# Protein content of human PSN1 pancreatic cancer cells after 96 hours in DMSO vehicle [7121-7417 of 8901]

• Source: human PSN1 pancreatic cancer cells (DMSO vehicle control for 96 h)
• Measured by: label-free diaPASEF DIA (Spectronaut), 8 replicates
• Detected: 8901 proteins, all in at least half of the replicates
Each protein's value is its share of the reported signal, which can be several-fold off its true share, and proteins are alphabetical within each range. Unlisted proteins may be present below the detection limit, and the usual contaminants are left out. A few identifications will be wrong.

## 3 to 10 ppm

| Symbol | Protein |
| --- | --- |
| ABCA2 | ATP-binding cassette sub-family A member 2 |
| ABITRAM | Protein Abitram |
| ADGRG6 | Adhesion G-protein coupled receptor G6 |
| AGMAT | Guanidino acid hydrolase, mitochondrial |
| ALMS1 | Centrosome-associated protein ALMS1 |
| AMACR | Alpha-methylacyl-CoA racemase |
| AMN1 | Protein AMN1 homolog |
| ANKRD10 | Ankyrin repeat domain-containing protein 10 |
| ANKRD11 | Ankyrin repeat domain-containing protein 11 |
| ARHGAP32 | Rho GTPase-activating protein 32 |
| ARL5A | ADP-ribosylation factor-like protein 5A |
| ARMCX5 | Armadillo repeat-containing X-linked protein 5 |
| ASB1 | Ankyrin repeat and SOCS box protein 1 |
| ASB13 | Ankyrin repeat and SOCS box protein 13 |
| ASH1L | Histone-lysine N-methyltransferase ASH1L |
| ATP9B | Probable phospholipid-transporting ATPase IIB |
| AVEN | Cell death regulator Aven |
| B4GALT7 | Beta-1,4-galactosyltransferase 7 |
| BBS9 | Protein PTHB1 |
| BEND7 | BEN domain-containing protein 7 |
| BHLHA15 | Class A basic helix-loop-helix protein 15 |
| BICRA | BRD4-interacting chromatin-remodeling complex-associated protein |
| BMPR1A | Bone morphogenetic protein receptor type-1A |
| BOD1 | Biorientation of chromosomes in cell division protein 1 |
| BTBD2 | BTB/POZ domain-containing protein 2 |
| C15orf48 | Chromosome 15 open reading frame 48 |
| C5orf22 | UPF0489 protein C5orf22 |
| C9orf85 | Uncharacterized protein C9orf85 |
| CABIN1 | Calcineurin-binding protein cabin-1 |
| CARMIL2 | Capping protein, Arp2/3 and myosin-I linker protein 2 |
| CASP1 | Caspase-1 |
| CBX6 | Chromobox protein homolog 6 |
| CCDC102A | Coiled-coil domain-containing protein 102A |
| CCDC71L | Coiled-coil domain-containing protein 71L |
| CCM2 | Cerebral cavernous malformations 2 protein |
| CCNB2 | G2/mitotic-specific cyclin-B2 |
| CCP110 | Centriolar coiled-coil protein of 110 kDa |
| CD69 | Early activation antigen CD69 |
| CDC20 | Cell division cycle protein 20 homolog |
| CDC42EP2 | Cdc42 effector protein 2 |
| CEBPG | CCAAT/enhancer-binding protein gamma |
| CEP104 | Centrosomal protein of 104 kDa |
| CHCHD4 | Mitochondrial intermembrane space import and assembly protein 40 |
| CHDH | Choline dehydrogenase, mitochondrial |
| CHN1 | N-chimaerin |
| CIC | Protein capicua homolog |
| CIT | Citron Rho-interacting kinase |
| CMIP | C-Maf-inducing protein |
| CNST | Consortin |
| CNTRL | Centriolin |
| COX18 | Cytochrome c oxidase assembly protein COX18, mitochondrial |
| CRABP2 | Cellular retinoic acid-binding protein 2 |
| CRELD1 | protein disulfide-isomerase |
| CRYL1 | Lambda-crystallin homolog |
| CSNK1G2 | Casein kinase I isoform gamma-2 |
| CSTF2T | Cleavage stimulation factor subunit 2 tau variant |
| CTC1 | CST complex subunit CTC1 |
| CTIF | CBP80/20-dependent translation initiation factor |
| CUEDC1 | CUE domain-containing protein 1 |
| DAAM1 | Disheveled-associated activator of morphogenesis 1 |
| DALRD3 | DALR anticodon-binding domain-containing protein 3 |
| DCAF4 | DDB1- and CUL4-associated factor 4 |
| DDX60L | Probable ATP-dependent RNA helicase DDX60-like |
| DESI1 | Desumoylating isopeptidase 1 |
| DGCR8 | Microprocessor complex subunit DGCR8 |
| DIPK2A | Divergent protein kinase domain 2A |
| DPY19L3 | Protein C-mannosyl-transferase DPY19L3 |
| DPY19L4 | Probable C-mannosyltransferase DPY19L4 |
| DSTYK | Dual serine/threonine and tyrosine protein kinase |
| DYNC2I1 | Cytoplasmic dynein 2 intermediate chain 1 |
| EEPD1 | Endonuclease/exonuclease/phosphatase family domain-containing protein 1 |
| ELF3 | ETS-related transcription factor Elf-3 |
| ELL2 | RNA polymerase II elongation factor ELL2 |
| ELOA2 | Elongin-A2 |
| ERICH5 | Glutamate-rich protein 5 |
| ETV3 | ETS translocation variant 3 |
| EVI2B | Protein EVI2B |
| EXTL3 | Exostosin-like 3 |
| FAM120C | Constitutive coactivator of PPAR-gamma-like protein 2 |
| FBXL2 | F-box/LRR-repeat protein 2 |
| FBXO9 | F-box only protein 9 |
| FBXW4 | F-box and WD repeat domain containing 4 |
| FBXW5 | F-box/WD repeat-containing protein 5 |
| FCGBP | IgGFc-binding protein |
| FDX2 | Ferredoxin-2, mitochondrial |
| FHL1 | Four and a half LIM domains protein 1 |
| FOXO3 | Forkhead box protein O3 |
| FYN | Tyrosine-protein kinase Fyn |
| FZR1 | Fizzy-related protein homolog |
| G6PC3 | Glucose-6-phosphatase 3 |
| GABPB2 | GA-binding protein subunit beta-2 |
| GCAT | 2-amino-3-ketobutyrate coenzyme A ligase, mitochondrial |
| GDA | Guanine deaminase |
| GID4 | Glucose-induced degradation protein 4 homolog |
| GLIPR2 | Golgi-associated plant pathogenesis-related protein 1 |
| GMCL1 | Germ cell-less protein-like 1 |
| GMPR | GMP reductase 1 |
| GTF3C6 | General transcription factor 3C polypeptide 6 |
| GTSE1 | G2 and S phase-expressed protein 1 |
| HAUS1 | HAUS augmin-like complex subunit 1 |
| HAUS2 | HAUS augmin-like complex subunit 2 |
| HAUS8 | HAUS augmin-like complex subunit 8 |
| HEXD | Hexosaminidase D |
| HMGXB3 | HMG domain-containing protein 3 |
| HSCB | Iron-sulfur cluster co-chaperone protein HscB |
| IFITM3 | Interferon-induced transmembrane protein 3 |
| IFT22 | Intraflagellar transport protein 22 homolog |
| IFT43 | Intraflagellar transport protein 43 homolog |
| IFT70B | Intraflagellar transport protein 70B |
| IFT88 | Intraflagellar transport protein 88 homolog |
| IGF1R | Insulin-like growth factor 1 receptor |
| IKZF5 | Zinc finger protein Pegasus |
| INO80B | INO80 complex subunit B |
| IPPK | Inositol-pentakisphosphate 2-kinase |
| IQCB1 | IQ calmodulin-binding motif-containing protein 1 |
| ITFG2 | KICSTOR complex protein ITFG2 |
| IVNS1ABP | Influenza virus NS1A-binding protein |
| KBTBD4 | Kelch repeat and BTB domain-containing protein 4 |
| KCTD1 | Potassium channel tetramerization domain containing 1 |
| KCTD18 | BTB/POZ domain-containing protein KCTD18 |
| KDM3A | Lysine-specific demethylase 3A |
| KIAA1191 | Putative monooxygenase p33MONOX |
| KLF12 | Krueppel-like factor 12 |
| KLHDC2 | Kelch domain-containing protein 2 |
| KLHDC4 | Kelch domain-containing protein 4 |
| KLHL21 | Kelch-like protein 21 |
| KMT5A | N-lysine methyltransferase KMT5A |
| KNSTRN | Small kinetochore-associated protein |
| KPTN | KICSTOR complex protein kaptin |
| KXD1 | KxDL motif-containing protein 1 |
| LACC1 | Purine nucleoside phosphorylase LACC1 |
| LAMA3 | Laminin subunit alpha-3 |
| LGMN | Legumain |
| LIMCH1 | LIM and calponin homology domains-containing protein 1 |
| LIX1L | LIX1-like protein |
| LSM10 | U7 snRNA-associated Sm-like protein LSm10 |
| LTBR | Tumor necrosis factor receptor superfamily member 3 |
| LYSMD1 | LysM and putative peptidoglycan-binding domain-containing protein 1 |
| LYZ | Lysozyme C |
| MAGED4 | Melanoma-associated antigen D4 |
| MAP2K5 | Dual specificity mitogen-activated protein kinase kinase 5 |
| MAP7 | Ensconsin |
| MARCHF6 | E3 ubiquitin-protein ligase MARCHF6 |
| MBD4 | Methyl-CpG-binding domain protein 4 |
| MBIP | MAP3K12-binding inhibitory protein 1 |
| MECOM | Histone-lysine N-methyltransferase MECOM |
| MED26 | Mediator of RNA polymerase II transcription subunit 26 |
| MEIS1 | Homeobox protein Meis1 |
| MEST | Mesoderm-specific transcript homolog protein |
| METAP1D | Methionine aminopeptidase 1D, mitochondrial |
| METTL18 | Histidine protein methyltransferase 1 homolog |
| MFGE8 | Lactadherin |
| MFSD12 | Major facilitator superfamily domain-containing protein 12 |
| MIB2 | E3 ubiquitin-protein ligase MIB2 |
| MICAL1 | [F-actin]-monooxygenase MICAL1 |
| MIF4GD | MIF4G domain-containing protein |
| MRPL42 | Large ribosomal subunit protein mL42 |
| MRTFB | Myocardin-related transcription factor B |
| MTARC1 | Mitochondrial amidoxime-reducing component 1 |
| MTFR1 | Mitochondrial fission regulator 1 |
| MTMR3 | Phosphatidylinositol-3,5-bisphosphate 3-phosphatase MTMR3 |
| MTUS1 | Microtubule-associated tumor suppressor 1 |
| MVB12B | Multivesicular body subunit 12B |
| MYL4 | Myosin light chain 4 |
| MYO5B | Unconventional myosin-Vb |
| MYO9A | Unconventional myosin-IXa |
| N4BP2L2 | NEDD4-binding protein 2-like 2 |
| NAXD | ATP-dependent (S)-NAD(P)H-hydrate dehydratase |
| NCAPG2 | Condensin-2 complex subunit G2 |
| NEK3 | Serine/threonine-protein kinase Nek3 |
| NEK6 | Serine/threonine-protein kinase Nek6 |
| NFX1 | Transcriptional repressor NF-X1 |
| NME4 | Nucleoside diphosphate kinase, mitochondrial |
| NR1H2 | Oxysterols receptor LXR-beta |
| NR2C1 | Nuclear receptor subfamily 2 group C member 1 |
| NUDT15 | Nucleotide triphosphate diphosphatase NUDT15 |
| OSBPL6 | Oxysterol-binding protein-related protein 6 |
| OSMR | Oncostatin-M-specific receptor subunit beta |
| PCED1A | PC-esterase domain-containing protein 1A |
| PCTP | Phosphatidylcholine transfer protein |
| PDE4A | 3',5'-cyclic-AMP phosphodiesterase 4A |
| PDLIM2 | PDZ and LIM domain protein 2 |
| PEX12 | Peroxisome assembly protein 12 |
| PEX26 | Peroxisome assembly protein 26 |
| PEX5 | Peroxisomal targeting signal 1 receptor |
| PGGHG | Protein-glucosylgalactosylhydroxylysine glucosidase |
| PIGA | Phosphatidylinositol N-acetylglucosaminyltransferase subunit A |
| PIGM | GPI alpha-1,4-mannosyltransferase I, catalytic subunit |
| PIGN | GPI ethanolamine phosphate transferase 1 |
| PIK3CD | Phosphatidylinositol 4,5-bisphosphate 3-kinase catalytic subunit delta isoform |
| PJA2 | E3 ubiquitin-protein ligase Praja-2 |
| PKMYT1 | Membrane-associated tyrosine- and threonine-specific cdc2-inhibitory kinase |
| PKN3 | Serine/threonine-protein kinase N3 |
| PLEKHF1 | Pleckstrin homology domain-containing family F member 1 |
| PLXNA2 | Plexin-A2 |
| PNPLA8 | Calcium-independent phospholipase A2-gamma |
| POLR2M | DNA-directed RNA polymerase II subunit GRINL1A, isoforms 4/5 |
| POM121 | Nuclear envelope pore membrane protein POM 121 |
| POMT1 | Protein O-mannosyl-transferase 1 |
| PPP1R16A | Protein phosphatase 1 regulatory subunit 16A |
| PPP2R3C | Serine/threonine-protein phosphatase 2A regulatory subunit B'' subunit gamma |
| PROS1 | Vitamin K-dependent protein S |
| PRSS23 | Serine protease 23 |
| PRXL2C | Peroxiredoxin-like 2C |
| PTGDS | Prostaglandin-H2 D-isomerase |
| PTOV1 | Prostate tumor-overexpressed gene 1 protein |
| PUS10 | tRNA pseudouridine synthase Pus10 |
| PWWP2A | PWWP domain-containing protein 2A |
| RAB28 | Ras-related protein Rab-28 |
| RAPGEF1 | Rap guanine nucleotide exchange factor 1 |
| RBIS | Ribosomal biogenesis factor |
| RC3H1 | Roquin-1 |
| RC3H2 | Roquin-2 |
| RFX3 | Transcription factor RFX3 |
| RGS1 | Regulator of G-protein signaling 1 |
| RGS17 | Regulator of G-protein signaling 17 |
| RHBDF1 | Inactive rhomboid protein 1 |
| RHBDF2 | Inactive rhomboid protein 2 |
| RNASEH1 | Ribonuclease H1 |
| RNF11 | RING finger protein 11 |
| RNF115 | E3 ubiquitin-protein ligase RNF115 |
| RNF216 | E3 ubiquitin-protein ligase RNF216 |
| ROMO1 | Reactive oxygen species modulator 1 |
| RSRC1 | Serine/Arginine-related protein 53 |
| S1PR3 | Sphingosine 1-phosphate receptor 3 |
| SASS6 | Spindle assembly abnormal protein 6 homolog |
| SCYL3 | Protein-associating with the carboxyl-terminal domain of ezrin |
| SENP6 | Sentrin-specific protease 6 |
| SENP7 | Sentrin-specific protease 7 |
| SENP8 | Sentrin-specific protease 8 |
| SERGEF | Secretion-regulating guanine nucleotide exchange factor |
| SERPINE2 | Glia-derived nexin |
| SH2B1 | SH2B adapter protein 1 |
| SH3BP5L | SH3 domain-binding protein 5-like |
| SIAE | Sialate O-acetylesterase |
| SINHCAF | SIN3-HDAC complex-associated factor |
| SIX2 | Homeobox protein SIX2 |
| SMARCD3 | SWI/SNF-related matrix-associated actin-dependent regulator of chromatin subfamily D member 3 |
| SMPD2 | Sphingomyelin phosphodiesterase 2 |
| SNRK | SNF-related serine/threonine-protein kinase |
| SNRNP25 | U11/U12 small nuclear ribonucleoprotein 25 kDa protein |
| SNX13 | Sorting nexin-13 |
| SNX7 | Sorting nexin-7 |
| SOX13 | Transcription factor SOX-13 |
| SPAG1 | Sperm-associated antigen 1 |
| SPOP | Speckle-type POZ protein |
| STARD10 | START domain-containing protein 10 |
| STK11 | Serine/threonine-protein kinase STK11 |
| SYNE1 | Nesprin-1 |
| SZT2 | KICSTOR complex protein SZT2 |
| TBC1D8B | TBC1 domain family member 8B |
| TBX15 | T-box transcription factor TBX15 |
| TCF12 | Transcription factor 12 |
| TGFB2 | Transforming growth factor beta-2 proprotein |
| TIMELESS | Protein timeless homolog |
| TIMM9 | Mitochondrial import inner membrane translocase subunit Tim9 |
| TIPIN | TIMELESS-interacting protein |
| TMEM128 | Transmembrane protein 128 |
| TMEM39B | Transmembrane protein 39B |
| TMEM44 | Transmembrane protein 44 |
| TMEM87B | Transmembrane protein 87B |
| TNFRSF21 | Tumor necrosis factor receptor superfamily member 21 |
| TNKS | Poly [ADP-ribose] polymerase tankyrase-1 |
| TOPBP1 | DNA topoisomerase 2-binding protein 1 |
| TRAPPC14 | Trafficking protein particle complex subunit 14 |
| TRERF1 | Transcriptional-regulating factor 1 |
| TRPS1 | Zinc finger transcription factor Trps1 |
| TTC7A | Tetratricopeptide repeat protein 7A |
| TXNL4B | Thioredoxin-like protein 4B |
| TYSND1 | Peroxisomal leader peptide-processing protease |
| UBE3D | E3 ubiquitin-protein ligase E3D |
| ULK1 | Serine/threonine-protein kinase ULK1 |
| UNC13B | Unc-13 homolog B |
| VGLL4 | Transcription cofactor vestigial-like protein 4 |
| VPS13D | Intermembrane lipid transfer protein VPS13D |
| WEE1 | Wee1-like protein kinase |
| WIPI1 | WD repeat domain phosphoinositide-interacting protein 1 |
| XRCC3 | DNA repair protein XRCC3 |
| YAP1 | Transcriptional coactivator YAP1 |
| YDJC | Carbohydrate deacetylase |
| YIPF3 | Protein YIPF3 |
| YJU2B | Probable splicing factor YJU2B |
| YOD1 | Ubiquitin thioesterase OTU1 |
| ZBTB1 | Zinc finger and BTB domain-containing protein 1 |
| ZFYVE21 | Zinc finger FYVE domain-containing protein 21 |
| ZFYVE9 | Zinc finger FYVE domain-containing protein 9 |
| ZNF106 | Zinc finger protein 106 |
| ZNF131 | Zinc finger protein 131 |
| ZNF248 | Zinc finger protein 248 |
| ZNF335 | Zinc finger protein 335 |
| ZNF407 | Zinc finger protein 407 |
| ZNF432 | Zinc finger protein 432 |
| ZNF562 | Zinc finger protein 562 |
| ZNF655 | Zinc finger protein 655 |
| ZNF672 | Zinc finger protein 672 |
| ZNF697 | Zinc finger protein 697 |
| ZNHIT3 | Zinc finger HIT domain-containing protein 3 |